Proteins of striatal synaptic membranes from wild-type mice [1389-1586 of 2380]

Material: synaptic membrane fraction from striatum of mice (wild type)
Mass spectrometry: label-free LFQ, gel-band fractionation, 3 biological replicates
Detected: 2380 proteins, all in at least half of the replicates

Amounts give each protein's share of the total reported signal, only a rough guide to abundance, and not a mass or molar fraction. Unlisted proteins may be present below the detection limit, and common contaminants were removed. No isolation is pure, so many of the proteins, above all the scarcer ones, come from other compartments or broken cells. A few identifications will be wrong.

Adk (Adenosine kinase): 25 ppm, known location: nucleus and cytoplasm; Gsn (Gelsolin): 25 ppm, known location: cytoplasm and cytoskeleton; Thsd7a (Thrombospondin type-1 domain-containing protein 7A): 25 ppm, known location: cell membrane and cell projection; Chmp4b (Charged multivesicular body protein 4b): 25 ppm, known location: cytoplasm and cytosol; Pdk2 ([Pyruvate dehydrogenase (acetyl-transferring)] kinase isozyme 2, mitochondrial): 25 ppm, known location: mitochondrion; Rps5 (Small ribosomal subunit protein uS7): 25 ppm, detected in 2 of 3, known location: cytoplasm and nucleus; Ptpn11 (Tyrosine-protein phosphatase non-receptor type 11): 25 ppm, known location: cytoplasm; Oat (Ornithine aminotransferase, mitochondrial): 25 ppm, known location: mitochondrion; Rpl27a (Large ribosomal subunit protein uL15): 25 ppm, known location: cytoplasm; Pycr3 (Pyrroline-5-carboxylate reductase 3): 24 ppm, known location: cytoplasm; Pnpla8 (Calcium-independent phospholipase A2-gamma): 24 ppm, known location: endoplasmic reticulum and mitochondrion; Nlgn4l (Neuroligin 4-like): 24 ppm, known location: cell membrane and postsynaptic cell membrane; Numbl (Numb-like protein): 24 ppm, known location: cytoplasm; Pitrm1 (Presequence protease, mitochondrial): 24 ppm, known location: mitochondrion.
Clec2l (C-type lectin domain family 2 member L): 24 ppm, detected in 2 of 3, known location: membrane; Rhof (Rho-related GTP-binding protein RhoF): 24 ppm, known location: cell membrane and cytoplasm; Ap3s1 (AP-3 complex subunit sigma-1): 24 ppm, known location: Golgi and cytoplasmic vesicle membrane; Txnl1 (Thioredoxin-like protein 1): 24 ppm, known location: cytoplasm and nucleus; Rhot2 (Mitochondrial Rho GTPase 2): 24 ppm, known location: mitochondrion; Psmd13 (26S proteasome non-ATPase regulatory subunit 13): 24 ppm; Slc18a2 (Synaptic vesicular amine transporter): 24 ppm, known location: cytoplasmic vesicle and secretory vesicle; Pdpk1 (3-phosphoinositide-dependent protein kinase 1): 24 ppm, known location: cytoplasm and nucleus; Sparcl1 (SPARC-like protein 1): 24 ppm, known location: secreted and extracellular space; Taco1 (Translational activator of cytochrome c oxidase 1): 24 ppm, known location: mitochondrion; Mtdh (Protein LYRIC): 24 ppm, known location: endoplasmic reticulum and nucleus; Uqcc2 (Ubiquinol-cytochrome c reductase complex assembly factor 2): 24 ppm, known location: mitochondrion; Cul3 (Cullin-3): 24 ppm, known location: nucleus and Golgi; Ccdc51 (Mitochondrial potassium channel): 24 ppm, known location: mitochondrion.
Necab2 (N-terminal EF-hand calcium-binding protein 2): 24 ppm, known location: cytoplasm and cell projection; Rpl26 (Large ribosomal subunit protein uL24): 24 ppm, detected in 2 of 3, known location: cytoplasm; Eci2 (Enoyl-CoA delta isomerase 2): 24 ppm, known location: mitochondrion and peroxisome; Ddx3x/D1Pas1 (ATP-dependent RNA helicase DDX3X): 24 ppm, known location: cell membrane and nucleus; Adissp (Adipose-secreted signaling protein): 24 ppm, known location: secreted; Crat (Carnitine O-acetyltransferase): 24 ppm, known location: endoplasmic reticulum and peroxisome; Syne1 (Nesprin-1): 24 ppm, known location: nucleus and cytoplasm; Rpl7a (Large ribosomal subunit protein eL8): 24 ppm, known location: cytoplasm; Slc2a13 (Proton myo-inositol cotransporter): 24 ppm, known location: cell membrane; Dip2b (Disco-interacting protein 2 homolog B): 23 ppm, known location: cell projection and dendrite; Trpv2 (Transient receptor potential cation channel subfamily V member 2): 23 ppm, known location: cell membrane and cytoplasm; Gfra2 (GDNF family receptor alpha-2): 23 ppm, known location: cell membrane; Prkaca (cAMP-dependent protein kinase catalytic subunit alpha): 23 ppm, known location: cytoplasm and cell membrane; Prkce (Protein kinase C epsilon type): 23 ppm, known location: cytoplasm and cytoskeleton.
Purb (Transcriptional regulator protein Pur-beta): 23 ppm, known location: nucleus; Ppme1 (Protein phosphatase methylesterase 1): 23 ppm; Grik5 (Glutamate receptor ionotropic, kainate 5): 23 ppm, known location: cell membrane and postsynaptic cell membrane; Acsl3 (Fatty acid CoA ligase Acsl3): 23 ppm, known location: mitochondrion and peroxisome; Snx27 (Sorting nexin-27): 23 ppm, known location: early endosome membrane and cytoplasm; Guk1 (Guanylate kinase): 23 ppm, detected in 2 of 3, known location: photoreceptor inner segment and cytoplasm; Tenm4 (Teneurin-4): 23 ppm, known location: cell membrane and cell projection; Sypl1 (Synaptophysin-like protein 1): 23 ppm, known location: cytoplasmic vesicle membrane and melanosome; Mt-Cyb (Cytochrome b): 23 ppm, known location: mitochondrion; Hmox2 (Heme oxygenase 2): 23 ppm, known location: microsome membrane and endoplasmic reticulum; Pygm (Glycogen phosphorylase, muscle form): 23 ppm; Arc (Activity-regulated cytoskeleton-associated protein): 23 ppm, known location: extracellular vesicle membrane and postsynaptic cell membrane; Dctn5 (Dynactin subunit 5): 23 ppm, known location: cytoplasm and cytoskeleton; Arhgef2 (Rho guanine nucleotide exchange factor 2): 23 ppm, known location: cytoplasm and cytoskeleton.
Mlec (Malectin): 23 ppm, known location: endoplasmic reticulum; Myh9 (Myosin-9): 23 ppm, known location: cytoplasm and cytoskeleton; Txnrd1 (Thioredoxin reductase 1, cytoplasmic): 23 ppm, known location: cytoplasm; Ddost (Dolichyl-diphosphooligosaccharide--protein glycosyltransferase 48 kDa subunit): 23 ppm, known location: endoplasmic reticulum; Mmab (Corrinoid adenosyltransferase MMAB): 23 ppm, known location: mitochondrion; Hacd3 (Very-long-chain (3R)-3-hydroxyacyl-CoA dehydratase 3): 23 ppm, known location: endoplasmic reticulum; Igsf21 (Immunoglobulin superfamily member 21): 23 ppm, known location: postsynaptic cell membrane; Aplp2 (Amyloid beta precursor like protein 2): 22 ppm, known location: cell membrane and nucleus; Rnpep (Aminopeptidase B): 22 ppm, known location: secreted; Cops2 (COP9 signalosome complex subunit 2): 22 ppm, known location: cytoplasm and nucleus; Txnrd2 (Thioredoxin reductase 2, mitochondrial): 22 ppm, known location: mitochondrion; Dhrs7b (Dehydrogenase/reductase SDR family member 7B): 22 ppm, known location: endoplasmic reticulum; F3 (Tissue factor): 22 ppm, known location: membrane; Pdp1 ([Pyruvate dehydrogenase [acetyl-transferring]]-phosphatase 1, mitochondrial): 22 ppm, known location: mitochondrion.
Psmd1 (26S proteasome non-ATPase regulatory subunit 1): 22 ppm; Arpc5l (Actin-related protein 2/3 complex subunit 5-like protein): 22 ppm, known location: cytoplasm and cytoskeleton; Mrpl53 (Large ribosomal subunit protein mL53): 22 ppm, known location: mitochondrion; Mat2a (S-adenosylmethionine synthase isoform type-2): 22 ppm; Rad23b (UV excision repair protein RAD23 homolog B): 22 ppm, known location: nucleus and cytoplasm; Gucy1b1 (Guanylate cyclase soluble subunit beta-1): 22 ppm, known location: cytoplasm; Rpl30 (Large ribosomal subunit protein eL30): 22 ppm, known location: cytoplasm; Pgd (6-phosphogluconate dehydrogenase, decarboxylating): 22 ppm, known location: cytoplasm; Nectin1 (Nectin-1): 22 ppm, known location: cell membrane and cell junction; Hsdl2 (Hydroxysteroid dehydrogenase-like protein 2): 22 ppm, known location: peroxisome and mitochondrion; Abhd10 (Palmitoyl-protein thioesterase ABHD10, mitochondrial): 22 ppm, detected in 2 of 3, known location: mitochondrion; Trim2 (Tripartite motif-containing protein 2): 22 ppm, known location: cytoplasm; Grhpr (Glyoxylate reductase/hydroxypyruvate reductase): 22 ppm; Plekha6 (Pleckstrin homology domain-containing family A member 6): 22 ppm.
Emc1 (ER membrane protein complex subunit 1): 22 ppm, known location: endoplasmic reticulum; Sdk2 (Protein sidekick-2): 22 ppm, known location: cell membrane and synapse; Vcl (Vinculin): 22 ppm, known location: cell membrane and cell junction; Cmpk2 (UMP-CMP kinase 2, mitochondrial): 22 ppm, known location: mitochondrion; Spg7 (Mitochondrial inner membrane m-AAA protease component paraplegin): 22 ppm, known location: mitochondrion; Spryd4 (SPRY domain-containing protein 4): 22 ppm, detected in 2 of 3; Ppm1a (Protein phosphatase 1A): 22 ppm, known location: nucleus and cytoplasm; Camk4 (Calcium/calmodulin-dependent protein kinase type IV): 22 ppm, known location: cytoplasm and nucleus; Anxa11 (Annexin A11): 22 ppm, known location: cytoplasm and melanosome; Ezr (Ezrin): 22 ppm, known location: apical cell membrane and cell projection; Pmpca (Mitochondrial-processing peptidase subunit alpha): 22 ppm, known location: mitochondrion; Csnk1g3 (Casein kinase I isoform gamma-3): 22 ppm, known location: cytoplasm; Agfg1 (Arf-GAP domain and FG repeat-containing protein 1): 22 ppm, known location: nucleus and cytoplasmic vesicle; Cops3 (COP9 signalosome complex subunit 3): 22 ppm, known location: cytoplasm and nucleus.
Rdh14 (Retinol dehydrogenase 14): 22 ppm; Kcnd2 (A-type voltage-gated potassium channel KCND2): 22 ppm, known location: cell membrane and cell projection; Hccs (Holocytochrome c-type synthase): 22 ppm, known location: mitochondrion and membrane; Nme3 (Nucleoside diphosphate kinase 3): 21 ppm, known location: mitochondrion and cytoplasm; Rpl15 (Large ribosomal subunit protein eL15): 21 ppm, detected in 2 of 3, known location: cytoplasm; Btbd17 (BTB/POZ domain-containing protein 17): 21 ppm, known location: secreted; Ephx1 (Epoxide hydrolase 1): 21 ppm, known location: microsome membrane and endoplasmic reticulum; Fam131b (Protein FAM131B): 21 ppm; Ptprf (Receptor-type tyrosine-protein phosphatase F): 21 ppm, known location: membrane; Adcy2 (Adenylate cyclase type 2): 21 ppm, known location: membrane and cell membrane; Hdlbp (Vigilin): 21 ppm, known location: cytoplasm and nucleus; Hdhd3 (Haloacid dehalogenase-like hydrolase domain-containing protein 3): 21 ppm; Tpp2 (Tripeptidyl-peptidase 2): 21 ppm, known location: cytoplasm and nucleus; Cntn4 (Contactin-4): 21 ppm, known location: cell membrane and secreted.
Ckap5 (Cytoskeleton-associated protein 5): 21 ppm, known location: cytoplasm and cytoskeleton; Psmd11 (26S proteasome non-ATPase regulatory subunit 11): 21 ppm; Dctn4 (Dynactin subunit 4): 21 ppm, known location: cytoplasm and cytoskeleton; Cyfip1 (Cytoplasmic FMR1-interacting protein 1): 21 ppm, known location: cytoplasm and perinuclear region; Arpp21 (cAMP-regulated phosphoprotein 21): 21 ppm, detected in 2 of 3, known location: cytoplasm; Rab9a (Ras-related protein Rab-9A): 21 ppm, detected in 2 of 3, known location: cell membrane and endoplasmic reticulum; Ddb1 (DNA damage-binding protein 1): 21 ppm, known location: cytoplasm and nucleus; Strap (Serine-threonine kinase receptor-associated protein): 21 ppm, known location: cytoplasm and nucleus; Arl15 (ADP-ribosylation factor-like protein 15): 21 ppm, detected in 2 of 3; Ache (Acetylcholinesterase): 21 ppm, known location: synapse and secreted; Ist1 (IST1 homolog): 21 ppm, detected in 2 of 3, known location: cytoplasmic vesicle and cytoplasm; Dbt (Lipoamide acyltransferase component of branched-chain alpha-keto acid dehydrogenase complex, mitochondrial): 21 ppm, known location: mitochondrion; Emb (Embigin): 20 ppm, known location: cell membrane and synapse; Atic (Bifunctional purine biosynthesis protein ATIC): 20 ppm, known location: cytoplasm and cytosol.
Acadm (Medium-chain specific acyl-CoA dehydrogenase, mitochondrial): 20 ppm, known location: mitochondrion; Arfgap1 (ADP-ribosylation factor GTPase-activating protein 1): 20 ppm, known location: cytoplasm and Golgi; Nudc (Nuclear migration protein nudC): 20 ppm, known location: cytoplasm and cytoskeleton; Kcna4 (Potassium voltage-gated channel subfamily A member 4): 20 ppm, known location: cell membrane and cell projection; Plpbp (Pyridoxal phosphate homeostasis protein): 20 ppm; Dtd1 (D-aminoacyl-tRNA deacylase 1): 20 ppm, detected in 2 of 3, known location: nucleus and cytoplasm; Kcnj4 (Inward rectifier potassium channel 4): 20 ppm, known location: cell membrane and postsynaptic cell membrane; Timm17b (Mitochondrial import inner membrane translocase subunit Tim17-B): 20 ppm, known location: mitochondrion; Thop1 (Thimet oligopeptidase): 20 ppm, known location: cytoplasm; Vps26a (Vacuolar protein sorting-associated protein 26A): 20 ppm, known location: cytoplasm and endosome membrane; Nefh (Neurofilament heavy polypeptide): 20 ppm, known location: cytoplasm and cytoskeleton; Dbnl (Drebrin-like protein): 20 ppm, known location: cytoplasm and cytoskeleton; Rmnd1 (Required for meiotic nuclear division protein 1 homolog): 20 ppm, known location: mitochondrion; Wbp2 (WW domain-binding protein 2): 20 ppm, known location: cytoplasm and nucleus.
Ntrk3 (NT-3 growth factor receptor): 20 ppm, known location: membrane; Cds2 (Phosphatidate cytidylyltransferase 2): 20 ppm, known location: endoplasmic reticulum; Ap1s1 (AP-1 complex subunit sigma-1A): 20 ppm, known location: Golgi and cytoplasmic vesicle membrane; Nln (Neurolysin, mitochondrial): 20 ppm, known location: mitochondrion and cytoplasm; Hars1 (Histidine--tRNA ligase, cytoplasmic): 20 ppm, known location: cytoplasm; Pex11b (Peroxisomal membrane protein 11B): 20 ppm, known location: peroxisome; Vamp4 (Vesicle-associated membrane protein 4): 20 ppm, known location: Golgi; Tmem33 (Transmembrane protein 33): 20 ppm, detected in 2 of 3, known location: endoplasmic reticulum and melanosome; Slc7a11 (Cystine/glutamate transporter): 20 ppm, detected in 2 of 3, known location: cell membrane and cell projection; Rtcb (RNA-splicing ligase RtcB homolog): 20 ppm, known location: nucleus and cytoplasm; Agpat5 (1-acyl-sn-glycerol-3-phosphate acyltransferase epsilon): 20 ppm, known location: endoplasmic reticulum and nucleus; Wasf3 (Actin-binding protein WASF3): 20 ppm, known location: cytoplasm and cytoskeleton; C1qb (Complement C1q subcomponent subunit B): 20 ppm, known location: secreted and cell surface; Acadsb (Short/branched chain specific acyl-CoA dehydrogenase, mitochondrial): 20 ppm, known location: mitochondrion.
Dnajb2 (DnaJ homolog subfamily B member 2): 20 ppm, known location: cytoplasm and nucleus; Trappc4 (Trafficking protein particle complex subunit 4): 19 ppm, detected in 2 of 3, known location: postsynaptic cell membrane and Golgi; Nptxr (Neuronal pentraxin receptor): 19 ppm, known location: membrane; Tjp2 (Tight junction protein 2): 19 ppm, known location: cell junction and adherens junction; Dnaja3 (DnaJ homolog subfamily A member 3, mitochondrial): 19 ppm, known location: mitochondrion and cytoplasm; Plppr3 (Phospholipid phosphatase-related protein type 3): 19 ppm, known location: membrane; Clstn1 (Calsyntenin-1): 19 ppm, known location: postsynaptic cell membrane and endoplasmic reticulum; Cdh13 (Cadherin-13): 19 ppm, known location: cell membrane and cytoplasm; Cdh10 (Cadherin-10): 19 ppm, known location: cell membrane; Tom1l2 (TOM1-like protein 2): 19 ppm; Pdia6 (Protein disulfide-isomerase A6): 19 ppm, known location: endoplasmic reticulum and cell membrane; Cryz (Quinone oxidoreductase): 19 ppm, known location: cytoplasm; Rpl28 (Large ribosomal subunit protein eL28): 19 ppm, detected in 2 of 3, known location: cytoplasm; Acot11 (Acyl-coenzyme A thioesterase 11): 19 ppm, known location: mitochondrion and cytoplasm.
Kif5b (Kinesin-1 heavy chain): 19 ppm, known location: cytoplasm and cytoskeleton; Gjc2 (Gap junction gamma-2 protein): 19 ppm, known location: cell membrane and cell junction; Cul1 (Cullin-1): 19 ppm; Slc30a1 (Proton-coupled zinc antiporter SLC30A1): 19 ppm, known location: cell membrane and basolateral cell membrane; Pdia4 (Protein disulfide-isomerase A4): 19 ppm, known location: endoplasmic reticulum and melanosome; Daam1 (Disheveled-associated activator of morphogenesis 1): 19 ppm, known location: cytoplasm and cytoskeleton; Hmgcl (Hydroxymethylglutaryl-CoA lyase, mitochondrial): 19 ppm, known location: mitochondrion and peroxisome; Nomo1 (BOS complex subunit NOMO1): 19 ppm, known location: endoplasmic reticulum; Clybl (Citramalyl-CoA lyase, mitochondrial): 19 ppm, known location: mitochondrion; Tesc (Calcineurin B homologous protein 3): 19 ppm, detected in 2 of 3, known location: nucleus and cytoplasm; Slc20a2 (Sodium-dependent phosphate transporter 2): 19 ppm, known location: cell membrane and apical cell membrane; Cops5 (COP9 signalosome complex subunit 5): 19 ppm, known location: cytoplasm and cytosol; G6pdx (Glucose-6-phosphate 1-dehydrogenase X): 19 ppm, known location: cytoplasm and cytosol; Mdga2 (MAM domain-containing glycosylphosphatidylinositol anchor protein 2): 18 ppm, known location: cell membrane.
Strn (Striatin): 18 ppm, known location: cytoplasm and membrane; Ppm1e (Protein phosphatase 1E): 18 ppm, known location: nucleus and cytoplasm; Rpl4 (Large ribosomal subunit protein uL4): 18 ppm, known location: cytoplasm; Rcn2 (Reticulocalbin-2): 18 ppm, known location: endoplasmic reticulum; Nadk2 (NAD kinase 2, mitochondrial): 18 ppm, known location: mitochondrion; Pip4k2b (Phosphatidylinositol 5-phosphate 4-kinase type-2 beta): 18 ppm, known location: endoplasmic reticulum and cell membrane; Hmgb1 (High mobility group protein B1): 18 ppm, detected in 2 of 3, known location: nucleus and cytoplasm; Acbd5 (Acyl-CoA-binding domain-containing protein 5): 18 ppm, known location: peroxisome; Snx3 (Sorting nexin-3): 18 ppm, detected in 2 of 3, known location: early endosome and cytoplasmic vesicle; Trappc5 (Trafficking protein particle complex subunit 5): 18 ppm, detected in 2 of 3, known location: Golgi and endoplasmic reticulum; Psma4 (Proteasome subunit alpha type-4): 18 ppm, known location: cytoplasm and nucleus; Acot1/Acot2/Acot6/… (Acyl-coenzyme A thioesterase 1): 18 ppm, known location: cytoplasm and cytosol; Arl6ip5 (PRA1 family protein 3): 18 ppm, known location: endoplasmic reticulum and cell membrane; Ptpn9 (Tyrosine-protein phosphatase non-receptor type 9): 18 ppm, known location: cytoplasm.
Slc4a8 (Electroneutral sodium bicarbonate exchanger 1): 18 ppm, known location: cell membrane and apical cell membrane; Arfip2 (Arfaptin-2): 18 ppm, known location: Golgi.